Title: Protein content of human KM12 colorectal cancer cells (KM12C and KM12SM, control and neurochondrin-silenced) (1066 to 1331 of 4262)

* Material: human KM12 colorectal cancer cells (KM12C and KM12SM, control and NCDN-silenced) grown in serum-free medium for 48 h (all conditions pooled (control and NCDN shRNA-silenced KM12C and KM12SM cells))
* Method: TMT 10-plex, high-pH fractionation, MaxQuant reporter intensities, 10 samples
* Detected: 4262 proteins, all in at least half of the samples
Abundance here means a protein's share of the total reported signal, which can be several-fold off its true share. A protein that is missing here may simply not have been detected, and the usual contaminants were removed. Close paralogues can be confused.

Rank	Gene name	Accession	Protein	Share (%)
1066	HM13	Q8TCT9	Signal peptide peptidase	0.02
1067	NOC2L	Q9Y3T9	Nucleolar complex protein 2 homolog	0.02
1068	MRPS27	Q92552	Small ribosomal subunit protein mS27	0.02
1069	RAB5C	P51148	Ras-related protein Rab-5C	0.02
1070	TIAL1	Q01085	Nucleolysin TIAR	0.02
1071	PSMD10	O75832	26S proteasome non-ATPase regulatory subunit 10	0.02
1072	CAD	P27708	Multifunctional protein CAD	0.02
1073	RAP1B/RAP1BL	P61224	Ras-related protein Rap-1b	0.02
1074	BOLA2	Q9H3K6	BolA-like protein 2	0.02
1075	SEC63	Q9UGP8	Translocation protein SEC63 homolog	0.02
1076	ATP6V0D1	P61421	V-type proton ATPase subunit d 1	0.02
1077	PDS5B	Q9NTI5	Sister chromatid cohesion protein PDS5 homolog B	0.02
1078	PSMA6	P60900	Proteasome subunit alpha type-6	0.02
1079	POLR1B	Q9H9Y6	DNA-directed RNA polymerase I subunit RPA2	0.02
1080	S100P	P25815	Protein S100-P	0.02
1081	RBM17	Q96I25	Splicing factor 45	0.02
1082	IMPA1	P29218	Inositol monophosphatase 1	0.02
1083	PRPF3	O43395	U4/U6 small nuclear ribonucleoprotein Prp3	0.02
1084	SDHB	P21912	Succinate dehydrogenase [ubiquinone] iron-sulfur subunit, mitochondrial	0.02
1085	DDAH1	O94760	N(G),N(G)-dimethylarginine dimethylaminohydrolase 1	0.02
1086	MYO1B	O43795	Unconventional myosin-Ib	0.02
1087	MACROH2A1	O75367	Core histone macro-H2A.1	0.02
1088	DHX29	Q7Z478	ATP-dependent RNA helicase DHX29	0.02
1089	SNW1	Q13573	SNW domain-containing protein 1	0.02
1090	NUDT9	Q9BW91	ADP-ribose pyrophosphatase, mitochondrial	0.02
1091	MAD2L1	Q13257	Mitotic spindle assembly checkpoint protein MAD2A	0.02
1092	EEA1	Q15075	Early endosome antigen 1	0.02
1093	UBFD1	O14562	Ubiquitin domain-containing protein UBFD1	0.02
1094	DAP3	P51398	Small ribosomal subunit protein mS29	0.02
1095	DRG1	Q9Y295	Developmentally-regulated GTP-binding protein 1	0.02
1096	BPNT1	O95861	3'(2'),5'-bisphosphate nucleotidase 1	0.02
1097	THUMPD1	Q9NXG2	THUMP domain-containing protein 1	0.02
1098	ATL3	Q6DD88	Atlastin-3	0.02
1099	ANK3	Q12955	Ankyrin-3	0.02
1100	CUL1	Q13616	Cullin-1	0.02
1101	ABCD3	P28288	ATP-binding cassette sub-family D member 3	0.02
1102	NUP54	Q7Z3B4	Nucleoporin p54	0.02
1103	NDUFS1	P28331	NADH-ubiquinone oxidoreductase 75 kDa subunit, mitochondrial	0.02
1104	C11orf98	E9PRG8	Uncharacterized protein C11orf98	0.02
1105	DARS2	Q6PI48	Aspartate--tRNA ligase, mitochondrial	0.02
1106	SNX1	Q13596	Sorting nexin-1	0.02
1107	POP1	Q99575	Ribonucleases P/MRP protein subunit POP1	0.02
1108	PPT1	P50897	Palmitoyl-protein thioesterase 1	0.02
1109	CSNK2A1/CSNK2A3	P68400	Casein kinase II subunit alpha	0.02
1110	DDX6	P26196	Probable ATP-dependent RNA helicase DDX6	0.02
1111	ME2	P23368	NAD-dependent malic enzyme, mitochondrial	0.02
1112	DDX54	Q8TDD1	ATP-dependent RNA helicase DDX54	0.02
1113	PUM3	Q15397	Pumilio homolog 3	0.02
1114	DNAJC19	Q96DA6	Mitochondrial import inner membrane translocase subunit TIM14	0.02
1115	BCKDHA	P12694	2-oxoisovalerate dehydrogenase subunit alpha, mitochondrial	0.02
1116	STRBP	Q96SI9	Spermatid perinuclear RNA-binding protein	0.02
1117	TMOD3	Q9NYL9	Tropomodulin-3	0.02
1118	RBBP7	Q16576	Histone-binding protein RBBP7	0.019
1119	EIF2AK2	P19525	Interferon-induced, double-stranded RNA-activated protein kinase	0.019
1120	SMARCA2	P51531	SWI/SNF-related matrix-associated actin-dependent regulator of chromatin subfamily A member 2	0.019
1121	PPP2CA	P67775	Serine/threonine-protein phosphatase 2A catalytic subunit alpha isoform	0.019
1122	MAP2K2	P36507	Dual specificity mitogen-activated protein kinase kinase 2	0.019
1123	ALDH1L2	Q3SY69	Mitochondrial 10-formyltetrahydrofolate dehydrogenase	0.019
1124	IGF2BP3	O00425	Insulin-like growth factor 2 mRNA-binding protein 3	0.019
1125	PIP4K2C	Q8TBX8	Phosphatidylinositol 5-phosphate 4-kinase type-2 gamma	0.019
1126	GATM	P50440	Glycine amidinotransferase, mitochondrial	0.019
1127	CTPS1	P17812	CTP synthase 1	0.019
1128	POLR2A	P24928	DNA-directed RNA polymerase II subunit RPB1	0.019
1129	SREK1	Q8WXA9	Splicing regulatory glutamine/lysine-rich protein 1	0.019
1130	SBNO1	A3KN83	Protein strawberry notch homolog 1	0.019
1131	PSMD8	P48556	26S proteasome non-ATPase regulatory subunit 8	0.019
1132	PPAT	Q06203	Amidophosphoribosyltransferase	0.019
1133	G3BP1	Q13283	Ras GTPase-activating protein-binding protein 1	0.019
1134	TBCA	O75347	Tubulin-specific chaperone A	0.019
1135	SEC23IP	Q9Y6Y8	SEC23-interacting protein	0.019
1136	CLINT1	Q14677	Clathrin interactor 1	0.019
1137	CC2D1A	Q6P1N0	Coiled-coil and C2 domain-containing protein 1A	0.019
1138	ATAD1	Q8NBU5	Outer mitochondrial transmembrane helix translocase	0.019
1139	SRFBP1	Q8NEF9	Serum response factor-binding protein 1	0.019
1140	UQCRB	P14927	Cytochrome b-c1 complex subunit 7	0.019
1141	GNL2	Q13823	Nucleolar GTP-binding protein 2	0.019
1142	PKN2	Q16513	Serine/threonine-protein kinase N2	0.019
1143	L2HGDH	Q9H9P8	L-2-hydroxyglutarate dehydrogenase, mitochondrial	0.019
1144	TM9SF3	Q9HD45	Transmembrane 9 superfamily member 3	0.019
1145	UBE2V1/UBE2V2	Q13404	Ubiquitin-conjugating enzyme E2 variant 1	0.019
1146	PAK2	Q13177	Serine/threonine-protein kinase PAK 2	0.019
1147	SRSF7	Q16629	Serine/arginine-rich splicing factor 7	0.019
1148	ESRP1	Q6NXG1	Epithelial splicing regulatory protein 1	0.019
1149	PPP4R3A	Q6IN85	Serine/threonine-protein phosphatase 4 regulatory subunit 3A	0.019
1150	LDLR	P01130	Low-density lipoprotein receptor	0.019
1151	PTGES3	Q15185	Prostaglandin E synthase 3	0.019
1152	WNK1	Q9H4A3	Serine/threonine-protein kinase WNK1	0.019
1153	KDM1A	O60341	Lysine-specific histone demethylase 1A	0.019
1154	NUP155	O75694	Nuclear pore complex protein Nup155	0.019
1155	NXF1	Q9UBU9	Nuclear RNA export factor 1	0.018
1156	ATP1B3	P54709	Sodium/potassium-transporting ATPase subunit beta-3	0.018
1157	PBK	Q96KB5	Lymphokine-activated killer T-cell-originated protein kinase	0.018
1158	NDUFA9	Q16795	NADH dehydrogenase [ubiquinone] 1 alpha subcomplex subunit 9, mitochondrial	0.018
1159	PMVK	Q15126	Phosphomevalonate kinase	0.018
1160	C1QBP	Q07021	Complement component 1 Q subcomponent-binding protein, mitochondrial	0.018
1161	GOPC	Q9HD26	Golgi-associated PDZ and coiled-coil motif-containing protein	0.018
1162	TNS4	Q8IZW8	Tensin-4	0.018
1163	PMPCA	Q10713	Mitochondrial-processing peptidase subunit alpha	0.018
1164	NHP2	Q9NX24	H/ACA ribonucleoprotein complex subunit 2	0.018
1165	TPM3	P06753	Tropomyosin alpha-3 chain	0.018
1166	EXOSC10	Q01780	Exosome complex component 10	0.018
1167	UFD1	Q92890	Ubiquitin recognition factor in ER-associated degradation protein 1	0.018
1168	ERLIN1	O75477	Erlin-1	0.018
1169	CYB5B	O43169	Cytochrome b5 type B	0.018
1170	LRBA	P50851	Lipopolysaccharide-responsive and beige-like anchor protein	0.018
1171	MCM7	P33993	DNA replication licensing factor MCM7	0.018
1172	STT3A	P46977	Dolichyl-diphosphooligosaccharide--protein glycosyltransferase subunit STT3A	0.018
1173	ARFGAP1	Q8N6T3	ADP-ribosylation factor GTPase-activating protein 1	0.018
1174	NUP98	P52948	Nuclear pore complex protein Nup98-Nup96	0.018
1175	DNAJB11	Q9UBS4	DnaJ homolog subfamily B member 11	0.018
1176	TRIP10	Q15642	Cdc42-interacting protein 4	0.018
1177	PLBD1	Q6P4A8	Phospholipase B-like 1	0.018
1178	NOP14	P78316	Nucleolar protein 14	0.018
1179	PTGFRN	Q9P2B2	Prostaglandin F2 receptor negative regulator	0.018
1180	ABCF3	Q9NUQ8	ATP-binding cassette sub-family F member 3	0.018
1181	CDH17	Q12864	Cadherin-17	0.018
1182	API5	Q9BZZ5	Apoptosis inhibitor 5	0.018
1183	EIF4A2	Q14240	Eukaryotic initiation factor 4A-II	0.018
1184	DNAJC3	Q13217	DnaJ homolog subfamily C member 3	0.018
1185	CAMK2D	Q13557	Calcium/calmodulin-dependent protein kinase type II subunit delta	0.018
1186	TSN	Q15631	Translin	0.018
1187	EHD1	Q9H4M9	EH domain-containing protein 1	0.018
1188	UBE2L3/UBE2L5	P68036	Ubiquitin-conjugating enzyme E2 L3	0.018
1189	DDX24	Q9GZR7	ATP-dependent RNA helicase DDX24	0.018
1190	CDK13	Q14004	Cyclin-dependent kinase 13	0.018
1191	ERGIC1	Q969X5	Endoplasmic reticulum-Golgi intermediate compartment protein 1	0.018
1192	RPSA	P08865	Small ribosomal subunit protein uS2	0.018
1193	SRSF2	Q01130	Serine/arginine-rich splicing factor 2	0.018
1194	ATP6V1B2	P21281	V-type proton ATPase subunit B, brain isoform	0.018
1195	KRI1	Q8N9T8	Protein KRI1 homolog	0.018
1196	SAR1A	Q9NR31	Small COPII coat GTPase SAR1A	0.018
1197	RAB35	Q15286	Ras-related protein Rab-35	0.018
1198	DDX42	Q86XP3	ATP-dependent RNA helicase DDX42	0.018
1199	NIPSNAP2	O75323	Protein NipSnap homolog 2	0.018
1200	AGL	P35573	Glycogen debranching enzyme	0.018
1201	MRTO4	Q9UKD2	mRNA turnover protein 4 homolog	0.018
1202	SACM1L	Q9NTJ5	Phosphatidylinositol-3-phosphatase SAC1	0.018
1203	ATG3	Q9NT62	Ubiquitin-like-conjugating enzyme ATG3	0.018
1204	RBBP6	Q7Z6E9	E3 ubiquitin-protein ligase RBBP6	0.018
1205	BYSL	Q13895	Bystin	0.018
1206	CDC73	Q6P1J9	Parafibromin	0.018
1207	ARF6	P62330	ADP-ribosylation factor 6	0.017
1208	ARHGAP1	Q07960	Rho GTPase-activating protein 1	0.017
1209	CBFB	Q13951	Core-binding factor subunit beta	0.017
1210	PCBP2	Q15366	Poly(rC)-binding protein 2	0.017
1211	TTLL12	Q14166	Tubulin--tyrosine ligase-like protein 12	0.017
1212	POLDIP3	Q9BY77	Polymerase delta-interacting protein 3	0.017
1213	CLTA	P09496	Clathrin light chain A	0.017
1214	CUL5	Q93034	Cullin-5	0.017
1215	CBX5	P45973	Chromobox protein homolog 5	0.017
1216	SEC22B	O75396	Vesicle-trafficking protein SEC22b	0.017
1217	TBC1D9B	Q66K14	TBC1 domain family member 9B	0.017
1218	PCMT1	P22061	Protein-L-isoaspartate(D-aspartate) O-methyltransferase	0.017
1219	RPS27	P42677	Small ribosomal subunit protein eS27	0.017
1220	PDPR	Q8NCN5	Pyruvate dehydrogenase phosphatase regulatory subunit, mitochondrial	0.017
1221	SCAF4	O95104	SR-related and CTD-associated factor 4	0.017
1222	UTP14A	Q9BVJ6	U3 small nucleolar RNA-associated protein 14 homolog A	0.017
1223	PRDX5	P30044	Peroxiredoxin-5, mitochondrial	0.017
1224	CPSF6	Q16630	Cleavage and polyadenylation specificity factor subunit 6	0.017
1225	SLC25A12	O75746	Electrogenic aspartate/glutamate antiporter SLC25A12, mitochondrial	0.017
1226	HTATSF1	O43719	17S U2 SnRNP complex component HTATSF1	0.017
1227	SLIRP	Q9GZT3	SRA stem-loop-interacting RNA-binding protein, mitochondrial	0.017
1228	ALDOC	P09972	Fructose-bisphosphate aldolase C	0.017
1229	CTSA	P10619	Lysosomal protective protein	0.017
1230	DPP9	Q86TI2	Dipeptidyl peptidase 9	0.017
1231	SURF6	O75683	Surfeit locus protein 6	0.017
1232	ZC3H11A	O75152	Zinc finger CCCH domain-containing protein 11A	0.017
1233	RCC1	P18754	Regulator of chromosome condensation	0.017
1234	MYG1	Q9HB07	MYG1 exonuclease	0.017
1235	UBE2N/UBE2NL	P61088	Ubiquitin-conjugating enzyme E2 N	0.017
1236	APRT	P07741	Adenine phosphoribosyltransferase	0.017
1237	MUL1	Q969V5	Mitochondrial ubiquitin ligase activator of NFKB 1	0.017
1238	NLN	Q9BYT8	Neurolysin, mitochondrial	0.017
1239	LLGL2	Q6P1M3	LLGL scribble cell polarity complex component 2	0.017
1240	NAPA	P54920	Alpha-soluble NSF attachment protein	0.017
1241	LSS	P48449	Lanosterol synthase	0.017
1242	CSTB	P04080	Cystatin-B	0.017
1243	CARMIL1	Q5VZK9	F-actin-uncapping protein LRRC16A	0.017
1244	ATP6V1E1	P36543	V-type proton ATPase subunit E 1	0.017
1245	CTSB	P07858	Cathepsin B	0.017
1246	NCLN	Q969V3	BOS complex subunit NCLN	0.017
1247	KIAA1217	Q5T5P2	Sickle tail protein homolog	0.017
1248	CTH	P32929	Cystathionine gamma-lyase	0.017
1249	LIG3	P49916	DNA ligase 3	0.017
1250	TXNDC5	Q8NBS9	Thioredoxin domain-containing protein 5	0.017
1251	MPST	P25325	3-mercaptopyruvate sulfurtransferase	0.017
1252	UTP15	Q8TED0	U3 small nucleolar RNA-associated protein 15 homolog	0.017
1253	CLUH	O75153	Clustered mitochondria protein homolog	0.017
1254	GNPDA1	P46926	Glucosamine-6-phosphate deaminase 1	0.017
1255	UTP3	Q9NQZ2	Something about silencing protein 10	0.017
1256	EHD4	Q9H223	EH domain-containing protein 4	0.017
1257	GLRX3	O76003	Glutaredoxin-3	0.017
1258	CASK	O14936	Peripheral plasma membrane protein CASK	0.017
1259	ABCB7	O75027	Iron-sulfur clusters transporter ABCB7, mitochondrial	0.017
1260	NUP210	Q8TEM1	Nuclear pore membrane glycoprotein 210	0.017
1261	CLPX	O76031	ATP-dependent clpX-like chaperone, mitochondrial	0.017
1262	RALB	P11234	Ras-related protein Ral-B	0.016
1263	PPP1R7	Q15435	Protein phosphatase 1 regulatory subunit 7	0.016
1264	TMED7	Q9Y3B3	Transmembrane emp24 domain-containing protein 7	0.016
1265	PRKAR2A	P13861	cAMP-dependent protein kinase type II-alpha regulatory subunit	0.016
1266	S100A10	P60903	Protein S100-A10	0.016
1267	RAD50	Q92878	DNA repair protein RAD50	0.016
1268	CCNB1	P14635	G2/mitotic-specific cyclin-B1	0.016
1269	TMEM214	Q6NUQ4	Transmembrane protein 214	0.016
1270	PRKRA	O75569	Interferon-inducible double-stranded RNA-dependent protein kinase activator A	0.016
1271	COPS3	Q9UNS2	COP9 signalosome complex subunit 3	0.016
1272	PPP5C	P53041	Serine/threonine-protein phosphatase 5	0.016
1273	MGST1	P10620	Microsomal glutathione S-transferase 1	0.016
1274	ATAD3B	Q5T9A4	ATPase family AAA domain-containing protein 3B	0.016
1275	PLCB3	Q01970	1-phosphatidylinositol 4,5-bisphosphate phosphodiesterase beta-3	0.016
1276	PCBD1/PCBD2	P61457	Pterin-4-alpha-carbinolamine dehydratase	0.016
1277	TAF15	Q92804	TATA-binding protein-associated factor 2N	0.016
1278	PINX1	Q96BK5	PIN2/TERF1-interacting telomerase inhibitor 1	0.016
1279	OTUB1	Q96FW1	Ubiquitin thioesterase OTUB1	0.016
1280	TARS2	Q9BW92	Threonine--tRNA ligase, mitochondrial	0.016
1281	SUGP2	Q8IX01	SURP and G-patch domain-containing protein 2	0.016
1282	MTREX	P42285	Exosome RNA helicase MTR4	0.016
1283	MAPK1	P28482	Mitogen-activated protein kinase 1	0.016
1284	RDH13	Q8NBN7	Retinol dehydrogenase 13	0.016
1285	MEPCE	Q7L2J0	7SK snRNA methylphosphate capping enzyme	0.016
1286	ACIN1	Q9UKV3	Apoptotic chromatin condensation inducer in the nucleus	0.016
1287	TMED9	Q9BVK6	Transmembrane emp24 domain-containing protein 9	0.016
1288	YTHDC1	Q96MU7	YTH domain-containing protein 1	0.016
1289	PIN4	Q9Y237	Peptidyl-prolyl cis-trans isomerase NIMA-interacting 4	0.016
1290	RER1	O15258	Protein RER1	0.016
1291	NUP133	Q8WUM0	Nuclear pore complex protein Nup133	0.016
1292	GOLGA2	Q08379	Golgin subfamily A member 2	0.016
1293	NUCKS1	Q9H1E3	Nuclear ubiquitous casein and cyclin-dependent kinase substrate 1	0.016
1294	SPINT2	O43291	Kunitz-type protease inhibitor 2	0.016
1295	AIP	O00170	AH receptor-interacting protein	0.016
1296	RNF40	O75150	E3 ubiquitin-protein ligase BRE1B	0.016
1297	AKAP1	Q92667	A-kinase anchor protein 1, mitochondrial	0.016
1298	USP7	Q93009	Ubiquitin carboxyl-terminal hydrolase 7	0.016
1299	MSH6	P52701	DNA mismatch repair protein Msh6	0.016
1300	GOLGA4	Q13439	Golgin subfamily A member 4	0.016
1301	ENO2	P09104	Gamma-enolase	0.016
1302	GTPBP4	Q9BZE4	GTP-binding protein 4	0.016
1303	TM9SF4	Q92544	Transmembrane 9 superfamily member 4	0.016
1304	PCM1	Q15154	Pericentriolar material 1 protein	0.016
1305	TTC38	Q5R3I4	Tetratricopeptide repeat protein 38	0.016
1306	HBS1L	Q9Y450	HBS1-like protein	0.016
1307	TAGLN2	P37802	Transgelin-2	0.016
1308	RBM26	Q5T8P6	RNA-binding protein 26	0.016
1309	AARS2	Q5JTZ9	Alanine--tRNA ligase, mitochondrial	0.016
1310	GPRC5A	Q8NFJ5	Retinoic acid-induced protein 3	0.016
1311	GNL3L	Q9NVN8	Guanine nucleotide-binding protein-like 3-like protein	0.016
1312	PFAS	O15067	Phosphoribosylformylglycinamidine synthase	0.016
1313	CERT1	Q9Y5P4	Ceramide transfer protein	0.016
1314	IDI1	Q13907	Isopentenyl-diphosphate Delta-isomerase 1	0.016
1315	RPAP3	Q9H6T3	RNA polymerase II-associated protein 3	0.015
1316	CHMP3	Q9Y3E7	Charged multivesicular body protein 3	0.015
1317	TMEM109	Q9BVC6	Voltage-gated monoatomic cation channel TMEM109	0.015
1318	BAIAP2L1	Q9UHR4	BAR/IMD domain-containing adapter protein 2-like 1	0.015
1319	M6PR	P20645	Cation-dependent mannose-6-phosphate receptor	0.015
1320	DHFR	P00374	Dihydrofolate reductase	0.015
1321	GPKOW	Q92917	G-patch domain and KOW motifs-containing protein	0.015
1322	TMX1	Q9H3N1	Thioredoxin-related transmembrane protein 1	0.015
1323	GLTP	Q9NZD2	Glycolipid transfer protein	0.015
1324	CAPG	P40121	Macrophage-capping protein	0.015
1325	VAT1	Q99536	Synaptic vesicle membrane protein VAT-1 homolog	0.015
1326	ELOA	Q14241	Elongin-A	0.015
1327	LSR	Q86X29	Lipolysis-stimulated lipoprotein receptor	0.015
1328	HSPA14	Q0VDF9	Heat shock 70 kDa protein 14	0.015
1329	CCDC47	Q96A33	PAT complex subunit CCDC47	0.015
1330	GYS1	P13807	Glycogen [starch] synthase, muscle	0.015
1331	MRPL24	Q96A35	Large ribosomal subunit protein uL24m	0.015